Title: Gallus gallus RBM15B – Uncharacterized protein

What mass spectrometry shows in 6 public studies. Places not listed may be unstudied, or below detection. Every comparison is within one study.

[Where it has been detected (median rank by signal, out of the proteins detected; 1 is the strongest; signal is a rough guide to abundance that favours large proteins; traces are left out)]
liver; #760 of 5300 (1 study)
chondrogenic micromass culture; #2700 of 5900 (1 study)
bursa of Fabricius (Gallus gallus with Reticuloendotheliosis virus); #3000 of 5600 (1 study)
midbrain; #3500 of 5800 (1 study)

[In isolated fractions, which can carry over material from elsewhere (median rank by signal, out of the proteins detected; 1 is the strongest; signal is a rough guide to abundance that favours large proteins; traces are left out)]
DT40 cells, chromatin; #1500 of 5700 (1 study)

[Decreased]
chondrogenic micromass cultures from chicken embryonic limb bud chondroprogenitor cells; day 15 vs day 1 of chondrogenic culture: 6.3x (n=3)
chondrogenic micromass cultures from chicken embryonic limb bud chondroprogenitor cells; day 6 vs day 1 of chondrogenic culture: 2.3x (n=3)

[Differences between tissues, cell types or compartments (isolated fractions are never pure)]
Gallus gallus embryo cells; migrasomes (collagen) vs cell body: 1.8x lower (n=3)
Gallus gallus embryo cells; migrasomes (trypsin) vs cell body: 1.6x lower (n=2)